**Protein content of human A549 lung epithelial cells, mock-treated or infected with NS1-deficient influenza A virus (1 to 464 of 5570)**

A549 human lung adenocarcinoma cells expressing either a TAP tag alone or TAP-tagged SUMO2 were grown in three SILAC labels. They were either mock-treated or infected with an influenza A virus (A/WSN/33) engineered to lack NS1, the viral protein that normally suppresses the host interferon response. Unpurified whole-cell lysates were analysed, and this page pools all conditions, so it reflects the general protein make-up of these cells.

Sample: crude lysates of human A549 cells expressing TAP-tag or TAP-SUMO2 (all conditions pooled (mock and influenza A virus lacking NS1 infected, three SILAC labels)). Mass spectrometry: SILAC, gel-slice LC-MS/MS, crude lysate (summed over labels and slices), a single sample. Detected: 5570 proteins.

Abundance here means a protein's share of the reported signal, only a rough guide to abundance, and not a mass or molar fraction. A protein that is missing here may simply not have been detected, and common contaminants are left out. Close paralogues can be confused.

ACTG1 (Actin, cytoplasmic 2): 2.6%; PKM (Pyruvate kinase PKM): 2.5%; KRT18 (Keratin, type I cytoskeletal 18): 2.1%; ANXA2/ANXA2P2 (Annexin A2): 2.1%; ALDH1A1 (Aldehyde dehydrogenase 1A1): 2%; GAPDH (Glyceraldehyde-3-phosphate dehydrogenase): 1.7%; KRT8 (Keratin, type II cytoskeletal 8): 1.7%; ENO1 (Alpha-enolase): 1.6%; EEF1A1/EEF1A1P5 (Elongation factor 1-alpha 1): 1.3%; ACTN4 (Alpha-actinin-4): 1.3%; AKR1B10 (Aldo-keto reductase family 1 member B10): 1.3%; HSP90AA1 (Heat shock protein HSP 90-alpha): 1.3%.
TUBB4B (Tubulin beta-4B chain): 1.2%; TUBA1C (Tubulin alpha-1C chain): 1.1%; FLNA (Filamin-A): 1%; MYH9 (Myosin-9): 0.94%; HSPA8 (Heat shock cognate 71 kDa protein): 0.85%; LDHA (L-lactate dehydrogenase A chain): 0.84%; G6PD (Glucose-6-phosphate 1-dehydrogenase): 0.84%; AKR1B1 (Aldo-keto reductase family 1 member B1): 0.82%; PLEC (Plectin): 0.81%; AKR1C3 (Aldo-keto reductase family 1 member C3): 0.81%; VIM (Vimentin): 0.77%; TKT (Transketolase): 0.74%.
ANXA1 (Annexin A1): 0.73%; LDHB (L-lactate dehydrogenase B chain): 0.7%; FLNB (Filamin-B): 0.69%; EEF2 (Elongation factor 2): 0.69%; CLTC (Clathrin heavy chain 1): 0.65%; ALDH3A1 (Aldehyde dehydrogenase, dimeric NADP-preferring): 0.63%; HSP90AB1 (Heat shock protein HSP 90-beta): 0.6%; NPM1 (Nucleophosmin): 0.6%; ALDOA (Fructose-bisphosphate aldolase A): 0.59%; PGD (6-phosphogluconate dehydrogenase, decarboxylating): 0.55%; CFL1 (Cofilin-1): 0.52%; PPIA (Peptidyl-prolyl cis-trans isomerase A): 0.52%.
YWHAE (14-3-3 protein epsilon): 0.51%; PRDX1 (Peroxiredoxin-1): 0.5%; H2BC14/H2BC15/H2BC9/… (Histone H2B type 1-M): 0.47%; FASN (Fatty acid synthase): 0.47%; H3C15 (Histone H3.2): 0.46%; TPI1 (Triosephosphate isomerase): 0.43%; AKR1C1 (Aldo-keto reductase family 1 member C1): 0.41%; H4C1 (Histone H4): 0.4%; NME2 (Nucleoside diphosphate kinase B): 0.38%; HSPD1 (60 kDa heat shock protein, mitochondrial): 0.38%; KRT7 (Keratin, type II cytoskeletal 7): 0.37%; TUBB (Tubulin beta chain): 0.36%.
HSP90B1 (Endoplasmin): 0.34%; AHNAK (Neuroblast differentiation-associated protein AHNAK): 0.33%; VCP (Transitional endoplasmic reticulum ATPase): 0.33%; PGK1 (Phosphoglycerate kinase 1): 0.33%; EIF4A1 (Eukaryotic initiation factor 4A-I): 0.33%; HNRNPA2B1 (Heterogeneous nuclear ribonucleoproteins A2/B1): 0.33%; HSPA1A (Heat shock 70 kDa protein 1A/1B): 0.3%; ACLY (ATP-citrate synthase): 0.29%; HNRNPA1/HNRNPA1L2 (Heterogeneous nuclear ribonucleoprotein A1): 0.28%; UGDH (UDP-glucose 6-dehydrogenase): 0.28%; NQO1 (NAD(P)H dehydrogenase [quinone] 1): 0.28%; RPS27A (Ubiquitin-ribosomal protein eS31 fusion protein): 0.27%.
RACK1 (Small ribosomal subunit protein RACK1): 0.27%; EEF1G (Elongation factor 1-gamma): 0.26%; YWHAZ (14-3-3 protein zeta/delta): 0.26%; GSTP1 (Glutathione S-transferase P): 0.26%; AKR1C2 (Aldo-keto reductase family 1 member C2): 0.26%; H2AC20/H2AC18 (Histone H2A type 2-C): 0.25%; PRKDC (DNA-dependent protein kinase catalytic subunit): 0.25%; SLC25A5 (ADP/ATP translocase 2): 0.25%; NCL (Nucleolin): 0.24%; MDH2 (Malate dehydrogenase, mitochondrial): 0.24%; GPI (Glucose-6-phosphate isomerase): 0.24%; HNRNPU (Heterogeneous nuclear ribonucleoprotein U): 0.24%.
TAGLN2 (Transgelin-2): 0.24%; RPS3 (Small ribosomal subunit protein uS3): 0.23%; IQGAP1 (Ras GTPase-activating-like protein IQGAP1): 0.22%; DYNC1H1 (Cytoplasmic dynein 1 heavy chain 1): 0.22%; MYOF (Myoferlin): 0.21%; RPSA (Small ribosomal subunit protein uS2): 0.21%; ATP5F1B (ATP synthase F(1) complex subunit beta, mitochondrial): 0.21%; RPLP0/RPLP0P6 (Large ribosomal subunit protein uL10): 0.2%; LMNA (Prelamin-A/C): 0.2%; ANXA5 (Annexin A5): 0.2%; RPS4X (Small ribosomal subunit protein eS4, X isoform): 0.2%; YWHAQ (14-3-3 protein theta): 0.2%.
RPL4 (Large ribosomal subunit protein uL4): 0.19%; SLC3A2 (Amino acid transporter heavy chain SLC3A2): 0.19%; SPTAN1 (Spectrin alpha chain, non-erythrocytic 1): 0.19%; DHX9 (ATP-dependent RNA helicase A): 0.19%; KPNB1 (Importin subunit beta-1): 0.18%; HSPA5 (Endoplasmic reticulum chaperone BiP): 0.18%; EIF5A/EIF5AL1 (Eukaryotic translation initiation factor 5A-1): 0.18%; PFN1 (Profilin-1): 0.18%; HNRNPK (Heterogeneous nuclear ribonucleoprotein K): 0.18%; H1-4 (Histone H1.4): 0.17%; SPTBN1 (Spectrin beta chain, non-erythrocytic 1): 0.17%; MSN (Moesin): 0.17%.
PGAM1 (Phosphoglycerate mutase 1): 0.17%; LRPPRC (Leucine-rich PPR motif-containing protein, mitochondrial): 0.17%; NAMPT (Nicotinamide phosphoribosyltransferase): 0.17%; CANX (Calnexin): 0.16%; ACTC1/ACTA1/ACTG2/… (Actin, alpha cardiac muscle 1): 0.16%; GDI2 (Rab GDP dissociation inhibitor beta): 0.16%; ACTN1 (Alpha-actinin-1): 0.15%; RPS2 (Small ribosomal subunit protein uS5): 0.15%; RAN (GTP-binding nuclear protein Ran): 0.15%; P4HB (Protein disulfide-isomerase): 0.15%; CCT2 (T-complex protein 1 subunit beta): 0.15%; DSTN (Destrin): 0.15%.
TLN1 (Talin-1): 0.15%; PPIB (Peptidyl-prolyl cis-trans isomerase B): 0.14%; XRCC5 (X-ray repair cross-complementing protein 5): 0.14%; CALR (Calreticulin): 0.14%; RPL7 (Large ribosomal subunit protein uL30): 0.14%; RPS7 (Small ribosomal subunit protein eS7): 0.14%; UBA1 (Ubiquitin-like modifier-activating enzyme 1): 0.14%; ATP5F1A (ATP synthase F(1) complex subunit alpha, mitochondrial): 0.14%; HNRNPC (Heterogeneous nuclear ribonucleoproteins C1/C2): 0.14%; AHCY (Adenosylhomocysteinase): 0.14%; RPS3A (Small ribosomal subunit protein eS1): 0.13%; HSPA9 (Stress-70 protein, mitochondrial): 0.13%.
VCL (Vinculin): 0.13%; PCNA (Proliferating cell nuclear antigen): 0.13%; PRDX6 (Peroxiredoxin-6): 0.13%; ANXA4 (Annexin A4): 0.13%; TGM2 (Protein-glutamine gamma-glutamyltransferase 2): 0.12%; RPL3 (Large ribosomal subunit protein uL3): 0.12%; HSPA4 (Heat shock 70 kDa protein 4): 0.12%; TALDO1 (Transaldolase): 0.12%; GANAB (Neutral alpha-glucosidase AB): 0.12%; RPS9 (Small ribosomal subunit protein uS4): 0.12%; HSPB1 (Heat shock protein beta-1): 0.12%; RPS16 (Small ribosomal subunit protein uS9): 0.12%.
CLIC1 (Chloride intracellular channel protein 1): 0.12%; DDX5 (Probable ATP-dependent RNA helicase DDX5): 0.12%; SET (Protein SET): 0.12%; RPS13 (Small ribosomal subunit protein uS15): 0.12%; VDAC1 (Non-selective voltage-gated ion channel VDAC1): 0.11%; TUBA1B (Tubulin alpha-1B chain): 0.11%; KYNU (Kynureninase): 0.11%; CSE1L (Exportin-2): 0.11%; PABPC1 (Polyadenylate-binding protein 1): 0.11%; RPS8 (Small ribosomal subunit protein eS8): 0.11%; CCT4 (T-complex protein 1 subunit delta): 0.11%; RPL5 (Large ribosomal subunit protein uL18): 0.11%.
SNRNP200 (U5 small nuclear ribonucleoprotein 200 kDa helicase): 0.11%; EEF1D (Elongation factor 1-delta): 0.11%; UCHL1 (Ubiquitin carboxyl-terminal hydrolase isozyme L1): 0.11%; RPL7A (Large ribosomal subunit protein eL8): 0.11%; RPL27 (Large ribosomal subunit protein eL27): 0.1%; RPL18 (Large ribosomal subunit protein eL18): 0.1%; STIP1 (Stress-induced-phosphoprotein 1): 0.1%; PCBP2 (Poly(rC)-binding protein 2): 0.1%; RPS6 (Small ribosomal subunit protein eS6): 0.1%; CAND1 (Cullin-associated NEDD8-dissociated protein 1): 0.1%; CCT3 (T-complex protein 1 subunit gamma): 0.1%; CCT8 (T-complex protein 1 subunit theta): 0.1%.
AARS1 (Alanine--tRNA ligase, cytoplasmic): 0.1%; PCBP1 (Poly(rC)-binding protein 1): 0.1%; PFKP (ATP-dependent 6-phosphofructokinase, platelet type): 0.099%; ATIC (Bifunctional purine biosynthesis protein ATIC): 0.099%; BLVRB (Flavin reductase (NADPH)): 0.098%; CBR1 (Carbonyl reductase [NADPH] 1): 0.097%; GCN1 (Stalled ribosome sensor GCN1): 0.097%; PA2G4 (Proliferation-associated protein 2G4): 0.096%; RPL6 (Large ribosomal subunit protein eL6): 0.095%; EPRS1 (Bifunctional glutamate/proline--tRNA ligase): 0.095%; PRPF8 (Pre-mRNA-processing-splicing factor 8): 0.094%; MTHFD1 (C-1-tetrahydrofolate synthase, cytoplasmic): 0.094%.
TUFM (Elongation factor Tu, mitochondrial): 0.094%; RPL12 (Large ribosomal subunit protein uL11): 0.093%; XRCC6 (X-ray repair cross-complementing protein 6): 0.093%; TPM1 (Tropomyosin alpha-1 chain): 0.093%; PDIA4 (Protein disulfide-isomerase A4): 0.092%; SFPQ (Splicing factor, proline- and glutamine-rich): 0.092%; HNRNPH1 (Heterogeneous nuclear ribonucleoprotein H): 0.091%; TXNRD1 (Thioredoxin reductase 1, cytoplasmic): 0.091%; EPHX1 (Epoxide hydrolase 1): 0.091%; CCT5 (T-complex protein 1 subunit epsilon): 0.091%; PDIA6 (Protein disulfide-isomerase A6): 0.09%; SND1 (Staphylococcal nuclease domain-containing protein 1): 0.09%.
ERBIN (Erbin): 0.088%; EIF3A (Eukaryotic translation initiation factor 3 subunit A): 0.088%; TARS1 (Threonine--tRNA ligase 1, cytoplasmic): 0.087%; ARF1 (ADP-ribosylation factor 1): 0.085%; RPL10A (Large ribosomal subunit protein uL1): 0.085%; CCT7 (T-complex protein 1 subunit eta): 0.085%; RPS5 (Small ribosomal subunit protein uS7): 0.084%; HNRNPF (Heterogeneous nuclear ribonucleoprotein F): 0.084%; RPL9 (Large ribosomal subunit protein uL6): 0.084%; NNMT (Nicotinamide N-methyltransferase): 0.084%; RPS18 (Small ribosomal subunit protein uS13): 0.082%; PARK7 (Parkinson disease protein 7): 0.082%.
SLC25A3 (Solute carrier family 25 member 3): 0.082%; TUBB3 (Tubulin beta-3 chain): 0.082%; PPA1 (Inorganic pyrophosphatase): 0.081%; MVP (Major vault protein): 0.08%; XPO1 (Exportin-1): 0.08%; CCT6A (T-complex protein 1 subunit zeta): 0.079%; RPL8 (Large ribosomal subunit protein uL2): 0.079%; PYGB (Glycogen phosphorylase, brain form): 0.079%; HNRNPD (Heterogeneous nuclear ribonucleoprotein D0): 0.078%; TCP1 (T-complex protein 1 subunit alpha): 0.078%; RPS11 (Small ribosomal subunit protein uS17): 0.077%; ITGB1 (Integrin beta-1): 0.076%.
HMGB1 (High mobility group protein B1): 0.076%; PTBP1 (Polypyrimidine tract-binding protein 1): 0.075%; YBX1 (Y-box-binding protein 1): 0.074%; ILF3 (Interleukin enhancer-binding factor 3): 0.074%; RNH1 (Ribonuclease inhibitor): 0.074%; RPL11 (Large ribosomal subunit protein uL5): 0.073%; KRT19 (Keratin, type I cytoskeletal 19): 0.073%; MDH1 (Malate dehydrogenase, cytoplasmic): 0.073%; PDIA3 (Protein disulfide-isomerase A3): 0.073%; PAICS (Bifunctional phosphoribosylaminoimidazole carboxylase/phosphoribosylaminoimidazole succinocarboxamide synthetase): 0.073%; RPS17 (Small ribosomal subunit protein eS17): 0.072%; HNRNPM (Heterogeneous nuclear ribonucleoprotein M): 0.072%.
COPA (Coatomer subunit alpha): 0.072%; PHB2 (Prohibitin-2): 0.071%; RPL23A (Large ribosomal subunit protein uL23): 0.071%; PLS3 (Plastin-3): 0.071%; ARHGDIA (Rho GDP-dissociation inhibitor 1): 0.071%; MATR3 (Matrin-3): 0.07%; TRIM28 (Transcription intermediary factor 1-beta): 0.07%; EIF3B (Eukaryotic translation initiation factor 3 subunit B): 0.07%; C1QBP (Complement component 1 Q subcomponent-binding protein, mitochondrial): 0.069%; ANP32A (Acidic leucine-rich nuclear phosphoprotein 32 family member A): 0.069%; HNRNPR (Heterogeneous nuclear ribonucleoprotein R): 0.069%; MAP1B (Microtubule-associated protein 1B): 0.069%.
RAB10 (Ras-related protein Rab-10): 0.069%; IPO5 (Importin-5): 0.068%; NPEPPS (Puromycin-sensitive aminopeptidase): 0.068%; GOT2 (Aspartate aminotransferase, mitochondrial): 0.068%; NAP1L1 (Nucleosome assembly protein 1-like 1): 0.067%; HADHA (Trifunctional enzyme subunit alpha, mitochondrial): 0.067%; APEX1 (DNA repair nuclease/redox regulator APEX1): 0.067%; RPL10 (Large ribosomal subunit protein uL16): 0.067%; EZR (Ezrin): 0.066%; HNRNPL (Heterogeneous nuclear ribonucleoprotein L): 0.066%; IPO7 (Importin-7): 0.066%; PSMD2 (26S proteasome non-ATPase regulatory subunit 2): 0.066%.
PEBP1 (Phosphatidylethanolamine-binding protein 1): 0.065%; CAPN2 (Calpain-2 catalytic subunit): 0.065%; TXN (Thioredoxin): 0.065%; GSR (Glutathione reductase, mitochondrial): 0.065%; LRRC59 (Leucine-rich repeat-containing protein 59): 0.065%; IARS1 (Isoleucine--tRNA ligase, cytoplasmic): 0.065%; PPP1CA (Serine/threonine-protein phosphatase PP1-alpha catalytic subunit): 0.065%; AKR1A1 (Aldo-keto reductase family 1 member A1): 0.064%; DDX39B (Spliceosome RNA helicase DDX39B): 0.064%; YWHAB (14-3-3 protein beta/alpha): 0.063%; VDAC2 (Non-selective voltage-gated ion channel VDAC2): 0.063%; DDX3X/DDX3Y (ATP-dependent RNA helicase DDX3X): 0.063%.
CAD (Multifunctional protein CAD): 0.063%; RNF213 (E3 ubiquitin-protein ligase RNF213): 0.063%; AHNAK2 (Protein AHNAK2): 0.062%; PHB1 (Prohibitin 1): 0.062%; RPS19 (Small ribosomal subunit protein eS19): 0.062%; PRDX3 (Thioredoxin-dependent peroxide reductase, mitochondrial): 0.062%; RPL13A (Large ribosomal subunit protein uL13): 0.062%; HSPH1 (Heat shock protein 105 kDa): 0.062%; AHSA1 (Activator of 90 kDa heat shock protein ATPase homolog 1): 0.061%; PTGR1 (Prostaglandin reductase 1): 0.061%; EIF4G1 (Eukaryotic translation initiation factor 4 gamma 1): 0.06%; PDCD6IP (Programmed cell death 6-interacting protein): 0.06%.
PSME2 (Proteasome activator complex subunit 2): 0.06%; AP2B1 (AP-2 complex subunit beta): 0.059%; ATP2A2 (Sarcoplasmic/endoplasmic reticulum calcium ATPase 2): 0.059%; MYL6 (Myosin light polypeptide 6): 0.058%; PRMT1 (Protein arginine N-methyltransferase 1): 0.058%; TPT1 (Translationally-controlled tumor protein): 0.058%; PTGES3 (Prostaglandin E synthase 3): 0.058%; RPL18A (Large ribosomal subunit protein eL20): 0.057%; PPP2R1A (Serine/threonine-protein phosphatase 2A 65 kDa regulatory subunit A alpha isoform): 0.057%; SF3B1 (Splicing factor 3B subunit 1): 0.057%; PSMC2 (26S proteasome regulatory subunit 7): 0.056%; EIF2S3/EIF2S3B (Eukaryotic translation initiation factor 2 subunit 3): 0.056%.
YWHAG (14-3-3 protein gamma): 0.056%; RPL24 (Large ribosomal subunit protein eL24): 0.056%; RPL17 (Large ribosomal subunit protein uL22): 0.056%; HNRNPA0 (Heterogeneous nuclear ribonucleoprotein A0): 0.056%; EIF2S1 (Eukaryotic translation initiation factor 2 subunit 1): 0.055%; EEF1B2 (Elongation factor 1-beta): 0.055%; TNPO1 (Transportin-1): 0.054%; RPS25 (Small ribosomal subunit protein eS25): 0.054%; EFTUD2 (116 kDa U5 small nuclear ribonucleoprotein component): 0.054%; CACYBP (Calcyclin-binding protein): 0.054%; HNRNPAB (Heterogeneous nuclear ribonucleoprotein A/B): 0.054%; EXOSC2 (Exosome complex component RRP4): 0.054%.
DDX21 (Nucleolar RNA helicase 2): 0.054%; HNRNPA3 (Heterogeneous nuclear ribonucleoprotein A3): 0.054%; NONO (Non-POU domain-containing octamer-binding protein): 0.053%; RPL14 (Large ribosomal subunit protein eL14): 0.053%; RPL13 (Large ribosomal subunit protein eL13): 0.053%; PSMB1 (Proteasome subunit beta type-1): 0.053%; TFRC (Transferrin receptor protein 1): 0.053%; EIF6 (Eukaryotic translation initiation factor 6): 0.052%; SSB (Lupus La protein): 0.052%; DPYSL2 (Dihydropyrimidinase-related protein 2): 0.052%; DDX1 (ATP-dependent RNA helicase DDX1): 0.052%; ETFA (Electron transfer flavoprotein subunit alpha, mitochondrial): 0.051%.
UBA2 (SUMO-activating enzyme subunit 2): 0.051%; RTN4 (Reticulon-4): 0.051%; CAPNS1 (Calpain small subunit 1): 0.051%; HSD17B10 (3-hydroxyacyl-CoA dehydrogenase type-2): 0.051%; H2BC21/H2BC3/H2BC17/… (Histone H2B type 2-E): 0.05%; NACA (Nascent polypeptide-associated complex subunit alpha): 0.05%; SERPINH1 (Serpin H1): 0.05%; PSMA6 (Proteasome subunit alpha type-6): 0.05%; RPS14 (Small ribosomal subunit protein uS11): 0.05%; MYBBP1A (Myb-binding protein 1A): 0.05%; AKR1D1 (Aldo-keto reductase family 1 member D1): 0.05%; CAP1 (Adenylyl cyclase-associated protein 1): 0.05%.
ETFB (Electron transfer flavoprotein subunit beta): 0.049%; PSME1 (Proteasome activator complex subunit 1): 0.049%; MYO1C (Unconventional myosin-Ic): 0.049%; ASPH (Aspartyl/asparaginyl beta-hydroxylase): 0.048%; MAP4 (Microtubule-associated protein): 0.048%; SF3B3 (Splicing factor 3B subunit 3): 0.048%; CS (Citrate synthase, mitochondrial): 0.047%; PSMA7 (Proteasome subunit alpha type-7): 0.046%; MARS1 (Methionine--tRNA ligase, cytoplasmic): 0.046%; USP5 (Ubiquitin carboxyl-terminal hydrolase 5): 0.046%; ACTR3 (Actin-related protein 3): 0.045%; PFAS (Phosphoribosylformylglycinamidine synthase): 0.045%.
RUVBL2 (RuvB-like 2): 0.045%; FSCN1 (Fascin): 0.045%; H3-7 (Histone H3-7): 0.045%; PSMA1 (Proteasome subunit alpha type-1): 0.045%; MYL12B (Myosin regulatory light chain 12B): 0.045%; LARS1 (Leucine--tRNA ligase, cytoplasmic): 0.045%; PSMA4 (Proteasome subunit alpha type-4): 0.044%; RPS10 (Small ribosomal subunit protein eS10): 0.044%; LGALS1 (Galectin-1): 0.044%; PSMA5 (Proteasome subunit alpha type-5): 0.044%; RAB11B/RAB11A (Ras-related protein Rab-11B): 0.044%; RARS1 (Arginine--tRNA ligase, cytoplasmic): 0.044%.
IDH1 (Isocitrate dehydrogenase [NADP] cytoplasmic): 0.044%; OLA1 (Obg-like ATPase 1): 0.044%; CTSD (Cathepsin D): 0.044%; GNB2 (Guanine nucleotide-binding protein G(I)/G(S)/G(T) subunit beta-2): 0.044%; ILF2 (Interleukin enhancer-binding factor 2): 0.044%; PSMD1 (26S proteasome non-ATPase regulatory subunit 1): 0.043%; GART (Trifunctional purine biosynthetic protein adenosine-3): 0.043%; EIF4A3 (Eukaryotic initiation factor 4A-III): 0.043%; PSMA2 (Proteasome subunit alpha type-2): 0.043%; YWHAH (14-3-3 protein eta): 0.043%; APRT (Adenine phosphoribosyltransferase): 0.043%; TPM3 (Tropomyosin 3): 0.043%.
FKBP4 (Peptidyl-prolyl cis-trans isomerase FKBP4): 0.042%; ACACA (Acetyl-CoA carboxylase 1): 0.042%; PSAT1 (Phosphoserine aminotransferase): 0.042%; SUPT16H (FACT complex subunit SPT16): 0.042%; PRDX4 (Peroxiredoxin-4): 0.042%; IMPDH2 (Inosine-5'-monophosphate dehydrogenase 2): 0.042%; VAT1 (Synaptic vesicle membrane protein VAT-1 homolog): 0.042%; DSG2 (Desmoglein-2): 0.042%; RPL15 (Large ribosomal subunit protein eL15): 0.042%; MAT2A (S-adenosylmethionine synthase isoform type-2): 0.042%; COPB1 (Coatomer subunit beta): 0.042%; RPL19 (Large ribosomal subunit protein eL19): 0.041%.
G3BP1 (Ras GTPase-activating protein-binding protein 1): 0.041%; TPM4 (Tropomyosin alpha-4 chain): 0.041%; RPLP2 (Large ribosomal subunit protein P2): 0.041%; MAPRE1 (Microtubule-associated protein RP/EB family member 1): 0.041%; HNRNPUL1 (Heterogeneous nuclear ribonucleoprotein U-like protein 1): 0.041%; PARP1 (Poly [ADP-ribose] polymerase 1): 0.04%; LTA4H (Leukotriene A-4 hydrolase): 0.04%; HADHB (Trifunctional enzyme subunit beta, mitochondrial): 0.04%; DHX15 (ATP-dependent RNA helicase DHX15): 0.04%; DDB1 (DNA damage-binding protein 1): 0.04%; POR (NADPH--cytochrome P450 reductase): 0.04%; NUMA1 (Nuclear mitotic apparatus protein 1): 0.04%.
MCM4 (DNA replication licensing factor MCM4): 0.04%; RUVBL1 (RuvB-like 1): 0.04%; SYNCRIP (Heterogeneous nuclear ribonucleoprotein Q): 0.039%; MCM3 (DNA replication licensing factor MCM3): 0.039%; RPL27A (Large ribosomal subunit protein uL15): 0.039%; COTL1 (Coactosin-like protein): 0.039%; MACROH2A1 (Core histone macro-H2A.1): 0.039%; GSTO1 (Glutathione S-transferase omega-1): 0.039%; VPS35 (Vacuolar protein sorting-associated protein 35): 0.039%; IMMT (MICOS complex subunit MIC60): 0.039%; ATP5PO (ATP synthase peripheral stalk subunit OSCP, mitochondrial): 0.039%; FBL (rRNA 2'-O-methyltransferase fibrillarin): 0.039%.
CDC42 (Cell division control protein 42 homolog): 0.039%; CAV1 (Caveolin-1): 0.038%; CAPZB (F-actin-capping protein subunit beta): 0.038%; KHSRP (Far upstream element-binding protein 2): 0.038%; VARS1 (Valine--tRNA ligase): 0.038%; COPG1 (Coatomer subunit gamma-1): 0.038%; PSMB2 (Proteasome subunit beta type-2): 0.038%; FUS (RNA-binding protein FUS): 0.038%; MCM2 (DNA replication licensing factor MCM2): 0.038%; WDR1 (WD repeat-containing protein 1): 0.038%; ANP32B (Acidic leucine-rich nuclear phosphoprotein 32 family member B): 0.038%; MCM6 (DNA replication licensing factor MCM6): 0.037%.
MCM7 (DNA replication licensing factor MCM7): 0.037%; HDLBP (Vigilin): 0.037%; ECHS1 (Enoyl-CoA hydratase, mitochondrial): 0.037%; PSMC3 (26S proteasome regulatory subunit 6A): 0.037%; WARS1 (Tryptophan--tRNA ligase, cytoplasmic): 0.037%; RAB1B/RAB1C (Ras-related protein Rab-1B): 0.037%; RPN1 (Dolichyl-diphosphooligosaccharide--protein glycosyltransferase subunit 1): 0.036%; MKI67 (Proliferation marker protein Ki-67): 0.036%; PSMD11 (26S proteasome non-ATPase regulatory subunit 11): 0.036%; UQCRC1 (Cytochrome b-c1 complex subunit 1, mitochondrial): 0.036%; CAPN1 (Calpain-1 catalytic subunit): 0.036%; TMPO (Lamina-associated polypeptide 2, isoform alpha): 0.036%.
UQCRC2 (Cytochrome b-c1 complex subunit 2, mitochondrial): 0.036%; RAB7A (Ras-related protein Rab-7a): 0.035%; PPP2CA (Serine/threonine-protein phosphatase 2A catalytic subunit alpha isoform): 0.035%; GLRX3 (Glutaredoxin-3): 0.035%; HUWE1 (E3 ubiquitin-protein ligase HUWE1): 0.035%; DNAJA1 (DnaJ homolog subfamily A member 1): 0.035%; RPL23 (Large ribosomal subunit protein uL14): 0.035%; ETF1 (Eukaryotic peptide chain release factor subunit 1): 0.035%; SSRP1 (FACT complex subunit SSRP1): 0.035%; ATP1A1 (Sodium/potassium-transporting ATPase subunit alpha-1): 0.035%; IPO4 (Importin-4): 0.035%; GARS1 (Glycine--tRNA ligase): 0.035%.
EIF3E (Eukaryotic translation initiation factor 3 subunit E): 0.035%; TUBB8 (Tubulin beta-8 chain): 0.035%; ECH1 (Delta(3,5)-Delta(2,4)-dienoyl-CoA isomerase, mitochondrial): 0.034%; RPN2 (Dolichyl-diphosphooligosaccharide--protein glycosyltransferase subunit 2): 0.034%; SRSF1 (Serine/arginine-rich splicing factor 1): 0.034%; ANXA3 (Annexin A3): 0.034%; XRN2 (5'-3' exoribonuclease 2): 0.034%; COPB2 (Coatomer subunit beta'): 0.034%; CTNNA1 (Catenin alpha-1): 0.034%; SERBP1 (SERPINE1 mRNA-binding protein 1): 0.034%; PNP (Purine nucleoside phosphorylase): 0.034%; HPRT1 (Hypoxanthine-guanine phosphoribosyltransferase): 0.034%.
CD44 (CD44 antigen): 0.033%; PRDX5 (Peroxiredoxin-5, mitochondrial): 0.033%; MCM5 (DNA replication licensing factor MCM5): 0.033%; LASP1 (LIM and SH3 domain protein 1): 0.033%; RPL22 (Large ribosomal subunit protein eL22): 0.033%; RHOC (Rho-related GTP-binding protein RhoC): 0.033%; KTN1 (Kinectin): 0.033%; EIF3C/EIF3CL (Eukaryotic translation initiation factor 3 subunit C): 0.033%; ALDOC (Fructose-bisphosphate aldolase C): 0.033%; ABCC1 (Multidrug resistance-associated protein 1): 0.033%; PSMD3 (26S proteasome non-ATPase regulatory subunit 3): 0.032%; TPR (Nucleoprotein TPR): 0.032%.
PLIN3 (Perilipin-3): 0.032%; IFIT1 (Antiviral innate immune response effector IFIT1): 0.032%; KARS1 (Lysine--tRNA ligase): 0.032%; EIF3L (Eukaryotic translation initiation factor 3 subunit L): 0.032%; GSPT1 (Eukaryotic peptide chain release factor GTP-binding subunit ERF3A): 0.032%; LMNB1 (Lamin-B1): 0.032%; PSMB5 (Proteasome subunit beta type-5): 0.032%; KIF5B (Kinesin-1 heavy chain): 0.032%; DDX17 (Probable ATP-dependent RNA helicase DDX17): 0.032%; EIF4G2 (Eukaryotic translation initiation factor 4 gamma 2): 0.031%; PSMD13 (26S proteasome non-ATPase regulatory subunit 13): 0.031%; PSMC6 (26S proteasome regulatory subunit 10B): 0.031%.
ARPC2 (Actin-related protein 2/3 complex subunit 2): 0.031%; PDE4D (3',5'-cyclic-AMP phosphodiesterase 4D): 0.031%; S100A6 (Protein S100-A6): 0.031%; ST13/ST13P5/ST13P4 (Hsc70-interacting protein): 0.031%; NARS1 (Asparagine--tRNA ligase, cytoplasmic): 0.031%; GMPS (GMP synthase [glutamine-hydrolyzing]): 0.031%; SUB1 (Activated RNA polymerase II transcriptional coactivator p15): 0.031%; RAP1B (Ras-related protein Rap-1b): 0.031%.

The most abundant proteins are cytoskeletal components (actin, keratins 8 and 18, filamins, tubulins), glycolytic enzymes and chaperones, together with a strong showing of aldo-keto reductases, ALDH1A1, ALDH3A1 and pentose phosphate enzymes that is characteristic of A549 cells. Viral proteins do not rank among the most abundant here, which may reflect weaker replication of NS1-deleted virus and the mock-infected samples pooled into this page.